== Septin-10 (SEPTIN10) in Equus caballus ==

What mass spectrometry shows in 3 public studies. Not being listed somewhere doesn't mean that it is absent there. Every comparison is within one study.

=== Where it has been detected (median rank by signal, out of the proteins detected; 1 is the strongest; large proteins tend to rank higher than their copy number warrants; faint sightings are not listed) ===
superficial digital flexor tendon [rank 910 of 4600 (1 study)]
common digital extensor tendon [rank 900 of 3800 (1 study)]
deep digital flexor tendon [rank 990 of 3900 (1 study)]
right atrium [rank 1200 of 3000 (1 study)]
left atrium [rank 1300 of 3100 (1 study)]
left ventricle [rank 1200 of 2700 (1 study)]
articular cartilage [rank 1700 of 3000 (1 study)]